Title: I79_014183, Adapter molecule crk, Cricetulus griseus

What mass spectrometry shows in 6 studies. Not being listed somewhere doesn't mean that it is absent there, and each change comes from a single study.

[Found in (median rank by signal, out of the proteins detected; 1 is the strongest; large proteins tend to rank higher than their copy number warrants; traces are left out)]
  CHO-K1 cells [rank 620 of 4400 (3 studies, 510 to 690)]
  V79 cells [rank 680 of 2200 (1 study)]
  CHO-K1GS cells [rank 1700 of 4700 (1 study)]

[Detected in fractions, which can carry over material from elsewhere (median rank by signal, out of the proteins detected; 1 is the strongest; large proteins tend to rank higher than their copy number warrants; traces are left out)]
  CHO cells, culture medium [rank 240 of 1400 (1 study)]
  CHO cells, subcellular fractions pooled [rank 930 of 4600 (1 study)]